## Oryza sativa Os08g0435900 (Chlorophyll a-b binding protein, chloroplastic) [Q6YWJ7]

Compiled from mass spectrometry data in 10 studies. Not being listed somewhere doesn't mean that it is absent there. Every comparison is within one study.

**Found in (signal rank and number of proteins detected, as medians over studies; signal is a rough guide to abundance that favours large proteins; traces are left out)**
• leaf | no. 200 of 6800 (6 studies, 44 to 2900)
• leaf (Oryza sativa with Schizotetranychus oryzae) | no. 81 of 510 (1 study)
• seedling | no. 690 of 4200 (1 study)
• shoot (Oryza sativa with Rhizoctonia solani) | no. 1100 of 4300 (1 study)
• shoot | no. 1200 of 4300 (1 study)

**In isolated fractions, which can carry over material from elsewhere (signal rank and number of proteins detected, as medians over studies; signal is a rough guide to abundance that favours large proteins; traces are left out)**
• shoot, extracellular vesicles (Oryza sativa with Rhizoctonia solani) | no. 94 of 3300 (1 study)
• chloroplasts, membranes | no. 35 of 440 (1 study)
• shoot, extracellular vesicles | no. 200 of 3900 (1 study)
• leaf, plasma membrane | no. 440 of 2000 (1 study)